# GLYMA_05G219400 ER-binding immunoglobulin protein BiP4, Glycine max [I1K670]

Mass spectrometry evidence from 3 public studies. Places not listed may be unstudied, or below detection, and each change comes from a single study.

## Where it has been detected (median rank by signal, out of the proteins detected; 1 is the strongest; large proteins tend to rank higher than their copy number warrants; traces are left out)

• radicle — rank 33 of 3100 (1 study)
• root — rank 620 of 5500 (1 study)

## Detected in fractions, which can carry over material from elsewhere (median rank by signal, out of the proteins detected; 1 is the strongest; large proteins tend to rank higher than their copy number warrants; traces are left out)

• seed, protein isolate — rank 43 of 220 (1 study)